Title: NIPBL – Nipped-B protein in Sus scrofa

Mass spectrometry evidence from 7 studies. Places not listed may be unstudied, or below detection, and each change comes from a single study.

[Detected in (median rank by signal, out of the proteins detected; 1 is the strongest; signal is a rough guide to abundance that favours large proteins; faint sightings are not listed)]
granulosa cells	no. 770 of 3700 (2 studies, 540 to 990)
ileum	no. 2100 of 3300 (1 study)
left ventricle	no. 3000 of 5000 (1 study)
anterior pituitary cells	no. 3400 of 6400 (1 study)
pancreatic ductal organoids	no. 3900 of 8300 (1 study)
left atrium	no. 3500 of 5200 (1 study)
lung	no. 3900 of 6100 (1 study)
right atrium	no. 3600 of 5200 (1 study)